**Sm protein G (Tc00.1047053511725.174), Trypanosoma cruzi**

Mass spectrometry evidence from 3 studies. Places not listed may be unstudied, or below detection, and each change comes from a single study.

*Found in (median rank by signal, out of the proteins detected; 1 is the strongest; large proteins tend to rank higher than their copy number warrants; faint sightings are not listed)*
  epimastigotes	#640 of 7500 (1 study)
  cultured cells	#550 of 1900 (1 study)
  amastigotes	#990 of 4700 (1 study)
  trypomastigotes	#940 of 3400 (1 study)
  cultured cells	#1200 of 1900 (1 study)
  cultured cells (Trypanosoma cruzi with Rattus norvegicus)	#1600 of 3100 (1 study)

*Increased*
  amastigotes vs epimastigotes [Trypanosoma cruzi Sylvio X10 amastigotes purified from infected H9-C2 cardiomyocyte cultures vs Trypanosoma cruzi Sylvio X10 epimastigotes from axenic culture]: 2.2-fold (n=4)